**Proteome of rat INS1 insulinoma cells carrying an empty vector (rows 1–221 of 4641)**

INS1 rat insulinoma cells are a common model of insulin-secreting pancreatic beta cells. Here wild-type cells carrying an empty expression vector were lysed whole and analysed by label-free mass spectrometry. They served as the control for experiments that overexpress Cab45, a calcium-binding protein of the Golgi secretory pathway.

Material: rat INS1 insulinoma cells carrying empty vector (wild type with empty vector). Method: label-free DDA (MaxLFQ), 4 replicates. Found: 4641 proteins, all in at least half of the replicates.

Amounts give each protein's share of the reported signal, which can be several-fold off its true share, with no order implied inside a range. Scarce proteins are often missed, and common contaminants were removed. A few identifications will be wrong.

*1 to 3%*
gene,protein_id,name
Acly,P16638,ATP-citrate synthase
Actg1,P63259,"Actin, cytoplasmic 2"
Atp5f1b,P10719,"ATP synthase F(1) complex catalytic subunit beta, mitochondrial"
Eno1,P04764,Alpha-enolase
Gapdh,P04797,Glyceraldehyde-3-phosphate dehydrogenase
Hsp90ab1,P34058,Heat shock protein HSP 90-beta
Hspa8,P63018,Heat shock cognate 71 kDa protein
LOC100910200,A0A0G2JXI9,Histone H2B
Tuba1b,Q6P9V9,Tubulin alpha-1B chain
Tubb4b,Q6P9T8,Tubulin beta-4B chain

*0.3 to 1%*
gene_name,accession,description
Aco2,Q9ER34,"Aconitate hydratase, mitochondrial"
Acta1/Actc1/Actg2/…,P68136,"Actin, alpha skeletal muscle"
Atp5f1a,P15999,"ATP synthase F(1) complex subunit alpha, mitochondrial"
Calr,P18418,Calreticulin
Cltc,P11442,Clathrin heavy chain 1
Eef1a1,P62630,Elongation factor 1-alpha 1
Eef2,P05197,Elongation factor 2
Fabp5,P55053,Fatty acid-binding protein 5
Gdi2,P50399,Rab GDP dissociation inhibitor beta
H2ac18,P0CC09,Histone H2A type 2-A
H4c2,P62804,Histone H4
Hnrnpa1,P04256,Heterogeneous nuclear ribonucleoprotein A1
Hnrnpa2b1,A7VJC2,Heterogeneous nuclear ribonucleoproteins A2/B1
Hnrnpk,Q5D059,Heterogeneous nuclear ribonucleoprotein K
Hnrnpu,Q6IMY8,Heterogeneous nuclear ribonucleoprotein U
Hsp90aa1,P82995,Heat shock protein HSP 90-alpha
Hsp90b1,Q66HD0,Endoplasmin
Hspa5,P06761,Endoplasmic reticulum chaperone BiP
Hspa9,P48721,"Stress-70 protein, mitochondrial"
Hspd1,P63039,"60 kDa heat shock protein, mitochondrial"
Mdh2,P04636,"Malate dehydrogenase, mitochondrial"
Myh9,G3V6P7,Myosin-9
Nme2,P19804,Nucleoside diphosphate kinase B
Npm1,P13084,Nucleophosmin
P4hb,P04785,Protein disulfide-isomerase
Pdia3,P11598,Protein disulfide-isomerase A3
Pebp1,P31044,Phosphatidylethanolamine-binding protein 1
Pgk1,P16617,Phosphoglycerate kinase 1
Pkm,P11980,Pyruvate kinase PKM
Ppia,P10111,Peptidyl-prolyl cis-trans isomerase A
Prdx1,Q63716,Peroxiredoxin-1
Prph,P21807,Peripherin
Scgn,Q6R556,Secretagogin
Slc25a5,Q09073,ADP/ATP translocase 2
Stip1,O35814,Stress-induced-phosphoprotein 1
Tagln2,Q5XFX0,Transgelin-2
Tubb5,P69897,Tubulin beta-5 chain
Txn,P11232,Thioredoxin
Uchl1,Q00981,Ubiquitin carboxyl-terminal hydrolase isozyme L1
Vcp,P46462,Transitional endoplasmic reticulum ATPase
Ywhae,P62260,14-3-3 protein epsilon
Ywhag,P61983,14-3-3 protein gamma
Ywhaz,P63102,14-3-3 protein zeta/delta

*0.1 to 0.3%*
gene,protein_id,protein
A0A0G2K8K0,A0A0G2K8K0,
Aars1,P50475,"Alanine--tRNA ligase, cytoplasmic"
Actn4,Q9QXQ0,Alpha-actinin-4
Ahcy,P10760,Adenosylhomocysteinase
Aldoa,P05065,Fructose-bisphosphate aldolase A
Arf1,P84079,ADP-ribosylation factor 1
Arg1,P07824,Arginase-1
Arhgdia,Q5XI73,Rho GDP-dissociation inhibitor 1
Atp1a1,P06685,Sodium/potassium-transporting ATPase subunit alpha-1
Atp6v1a,D4A133,V-type proton ATPase catalytic subunit A
Atp6v1b2,P62815,"V-type proton ATPase subunit B, brain isoform"
Calm3/Calm2/Calm1,P0DP31,Calmodulin-3
Cand1,P97536,Cullin-associated NEDD8-dissociated protein 1
Canx,P35565,Calnexin
Cap1,Q08163,Adenylyl cyclase-associated protein 1
Cct2,Q5XIM9,T-complex protein 1 subunit beta
Cct3,Q6P502,T-complex protein 1 subunit gamma
Cct4,Q7TPB1,T-complex protein 1 subunit delta
Cct5,Q68FQ0,T-complex protein 1 subunit epsilon
Cct6a,Q3MHS9,T-complex protein 1 subunit zeta
Cct7,D4AC23,T-complex protein 1 subunit eta
Cct8,D4ACB8,T-complex protein 1 subunit theta
Cfl1,P45592,Cofilin-1
Ckb,P07335,Creatine kinase B-type
Cpe,P15087,Carboxypeptidase E
Cs,Q8VHF5,"Citrate synthase, mitochondrial"
Ddx5,Q6AYI1,Probable ATP-dependent RNA helicase DDX5
Dpysl2,P47942,Dihydropyrimidinase-related protein 2
Dstn,Q7M0E3,Destrin
Dync1h1,P38650,Cytoplasmic dynein 1 heavy chain 1
Eef1g,Q68FR6,Elongation factor 1-gamma
Eif4a1,Q6P3V8,RNA helicase
Eif4g1,D4AD15,Eukaryotic translation initiation factor 4 gamma 1
Eif5a,Q3T1J1,Eukaryotic translation initiation factor 5A-1
Eprs1,A0A0G2JZI2,Bifunctional glutamate/proline--tRNA ligase
Fasn,P12785,Fatty acid synthase
Fh,P14408,"Fumarate hydratase, mitochondrial"
Gars1,Q5I0G4,Glycine--tRNA ligase
Gcn1,F1LRI5,Stalled ribosome sensor GCN1
Gdi1,P50398,Rab GDP dissociation inhibitor alpha
Glud1,P10860,"Glutamate dehydrogenase 1, mitochondrial"
Got2,P00507,"Aspartate aminotransferase, mitochondrial"
Gpd1,O35077,"Glycerol-3-phosphate dehydrogenase [NAD(+)], cytoplasmic"
Gpd2,P35571,"Glycerol-3-phosphate dehydrogenase, mitochondrial"
Gpi,Q6P6V0,Glucose-6-phosphate isomerase
H1-1,D4A3K5,Histone H1.1
H1f2,A0A0G2K654,"H1.2 linker histone, cluster member"
Hadh,Q9WVK7,"Hydroxyacyl-coenzyme A dehydrogenase, mitochondrial"
Hadha,Q64428,"Trifunctional enzyme subunit alpha, mitochondrial"
Hint1,P62959,Adenosine 5'-monophosphoramidase HINT1
Hist2h3c2,D3ZJ08,Histone H3
Hmgb1,P63159,High mobility group protein B1
Hnrnpa0,F1M3H8,Heterogeneous nuclear ribonucleoprotein A0
Hnrnpa3,Q6URK4,Heterogeneous nuclear ribonucleoprotein A3
Hnrnpab,Q9QX80,Heterogeneous nuclear ribonucleoprotein A/B
Hnrnph1,Q8VHV7,Heterogeneous nuclear ribonucleoprotein H
Hnrnpl,F1LQ48,Heterogeneous nuclear ribonucleoprotein L
Hnrnpm,Q62826,Heterogeneous nuclear ribonucleoprotein M
Hspa4,O88600,Heat shock 70 kDa protein 4
Hspe1,P26772,"10 kDa heat shock protein, mitochondrial"
Hsph1,Q66HA8,Heat shock protein 105 kDa
Iqgap1,G3V7Q7,
Kpnb1,P52296,Importin subunit beta-1
Krt18,Q5BJY9,"Keratin, type I cytoskeletal 18"
Krt8,Q10758,"Keratin, type II cytoskeletal 8"
Lgals2,Q9Z144,Galectin-2
Lmna,P48679,Prelamin-A/C
Lrpprc,Q5SGE0,"Leucine-rich PPR motif-containing protein, mitochondrial"
Macroh2a1,Q02874,Core histone macro-H2A.1
Map1b,P15205,Microtubule-associated protein 1B
Matr3,P43244,Matrin-3
Mdh1,O88989,"Malate dehydrogenase, cytoplasmic"
Mif,P30904,Macrophage migration inhibitory factor
Ncl,P13383,Nucleolin
Pa2g4,Q6AYD3,Proliferation-associated protein 2G4
Pabpc1,Q9EPH8,Polyadenylate-binding protein 1
Park7,O88767,Parkinson disease protein 7 homolog
Pbld,Q68G31,Phenazine biosynthesis-like domain-containing protein
Pcbd1,P61459,Pterin-4-alpha-carbinolamine dehydratase
Pcbp2,Q4V8F6,Pcbp2 protein
Pcna,P04961,Proliferating cell nuclear antigen
Pfn1,P62963,Profilin-1
Pgam1,P25113,Phosphoglycerate mutase 1
Pklr,P12928,Pyruvate kinase PKLR
Por,P00388,NADPH--cytochrome P450 reductase
Ppp2r1a,Q5XI34,Protein phosphatase 2 scaffold subunit A alpha
Prdx2,P35704,Peroxiredoxin-2
Ptbp1,Q00438,Polypyrimidine tract-binding protein 1
Pygb,G3V6Y6,"Alpha-1,4 glucan phosphorylase"
Rack1,P63245,Small ribosomal subunit protein RACK1
Ran,P62828,GTP-binding nuclear protein Ran
Ranbp1,D4A2G9,RAN binding protein 1
Rbbp7,Q71UF4,Histone-binding protein RBBP7
Rpl12,P23358,Large ribosomal subunit protein uL11
Rpl17,P24049,Large ribosomal subunit protein uL22
Rpl3,P21531,Large ribosomal subunit protein uL3
Rpl4,P50878,Large ribosomal subunit protein uL4
Rpl5,P09895,Large ribosomal subunit protein uL18
Rpl6,P21533,Large ribosomal subunit protein eL6
Rpl7,P05426,Large ribosomal subunit protein uL30
Rpl7a,P62425,Large ribosomal subunit protein eL8
Rplp0,P19945,Large ribosomal subunit protein uL10
Rplp2,P02401,Large ribosomal subunit protein P2
Rps12,P63324,Small ribosomal subunit protein eS12
Rps14,P13471,Small ribosomal subunit protein uS11
Rps18,P62271,Small ribosomal subunit protein uS13
Rps19,P17074,Small ribosomal subunit protein eS19
Rps2,P27952,Small ribosomal subunit protein uS5
Rps27a/Ubb/Ubc,P62982,Ubiquitin-ribosomal protein eS31 fusion protein
Rps3,P62909,Small ribosomal subunit protein uS3
Rps3a,P49242,Small ribosomal subunit protein eS1
Rps4x,P62703,Small ribosomal subunit protein eS4
Rps8,P62243,Small ribosomal subunit protein eS8
Rps9,P29314,Small ribosomal subunit protein uS4
Rpsa,P38983,Small ribosomal subunit protein uS2
Rrbp1,F1M853,Ribosome-binding protein 1
Shmt1,Q6TXG7,Serine hydroxymethyltransferase
Slc25a4,Q05962,ADP/ATP translocase 1
Snd1,Q66X93,Staphylococcal nuclease domain-containing protein 1
Sod1,P07632,Superoxide dismutase [Cu-Zn]
Sptan1,P16086,"Spectrin alpha chain, non-erythrocytic 1"
Sptbn1,G3V6S0,Spectrin beta chain
Taldo1,Q9EQS0,Transaldolase
Tcp1,P28480,T-complex protein 1 subunit alpha
Tkt,G3V826,Transketolase
Tln1,G3V852,Talin 1
Tpi1,P48500,Triosephosphate isomerase
Tpm3,Q63610,Tropomyosin alpha-3 chain
Uba1,Q5U300,Ubiquitin-like modifier-activating enzyme 1
Vdac1,Q9Z2L0,Non-selective voltage-gated ion channel VDAC1
Vil1,B5DFA0,
Yars1,Q4KM49,"Tyrosine--tRNA ligase, cytoplasmic"
Ybx1,P62961,Y-box-binding protein 1
Ywhab,P35213,14-3-3 protein beta/alpha

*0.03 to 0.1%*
gene_name,protein_id,description
Akr1a1,P51635,Aldo-keto reductase family 1 member A1
Anp32b,Q9EST6,Acidic leucine-rich nuclear phosphoprotein 32 family member B
Atp2a2,P11507,Sarcoplasmic/endoplasmic reticulum calcium ATPase 2
Atp5f1c,P35435,"ATP synthase F(1) complex subunit gamma, mitochondrial"
Cacybp,Q6AYK6,Calcyclin-binding protein
Dars1,P15178,"Aspartate--tRNA ligase, cytoplasmic"
Ddx39b,Q63413,Spliceosome RNA helicase Ddx39b
Ddx3y,A0A0G2K719,
Eef1a2,P62632,Elongation factor 1-alpha 2
Eef1d,Q68FR9,Elongation factor 1-delta
Fdps,P05369,Farnesyl pyrophosphate synthase
G3bp1,D3ZYS7,Ras GTPase-activating protein-binding protein 1
Ganab,D3ZAN3,Glucosidase II alpha subunit
Gls,P13264,"Glutaminase kidney isoform, mitochondrial"
Hnrnpf,Q794E4,Heterogeneous nuclear ribonucleoprotein F
Hyou1,Q63617,Hypoxia up-regulated protein 1
Ipo5,D4A781,Importin 5
Lmnb1,P70615,Lamin-B1
Lrrc59,Q5RJR8,Leucine-rich repeat-containing protein 59
Nono,Q5FVM4,Non-POU domain-containing octamer-binding protein
Nudt11,D3ZYH3,Diphosphoinositol polyphosphate phosphohydrolase 3-alpha
Pgrmc1,P70580,Membrane-associated progesterone receptor component 1
Phb1,P67779,Prohibitin 1
Ptges3,P83868,Prostaglandin E synthase 3
Rab1A,Q6NYB7,Ras-related protein Rab-1A
Rpl10a,P62907,Large ribosomal subunit protein uL1
Rpl22l2,D3ZSF9,Ribosomal protein L22-like 2
Rpl26,P12749,Large ribosomal subunit protein uL24
Rpl27,P61354,Large ribosomal subunit protein eL27
Rps11,P62282,Small ribosomal subunit protein uS17
Rps17,P04644,Small ribosomal subunit protein eS17
Rps7,P62083,Small ribosomal subunit protein eS7
Shmt2,Q5U3Z7,Serine hydroxymethyltransferase
Ywhaq,P68255,14-3-3 protein theta

Abundant housekeeping proteins such as actin, enolase, heat shock proteins and tubulins dominate the top of the list. Secretagogin, a calcium sensor typical of pancreatic endocrine cells, and peripherin, a neuroendocrine intermediate filament, also rank highly.